## Sus scrofa CYP2A19 – Cytochorme P450 2A19

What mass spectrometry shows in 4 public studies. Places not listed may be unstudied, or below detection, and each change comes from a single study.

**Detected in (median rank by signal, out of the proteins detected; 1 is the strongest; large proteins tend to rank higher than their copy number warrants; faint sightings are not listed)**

  liver; rank 54 of 1900 (1 study)
  kidney; rank 370 of 3300 (1 study)

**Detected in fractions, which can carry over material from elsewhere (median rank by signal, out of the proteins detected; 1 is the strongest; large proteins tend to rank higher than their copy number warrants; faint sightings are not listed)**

  liver, microsomes; rank 130 of 1600 (1 study)

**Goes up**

  liver microsomes of Göttingen minipigs | postnatal day 28 vs adult | 2.3× (n=4)
  liver microsomes of adult Göttingen minipigs | female vs male | 13× (n=4)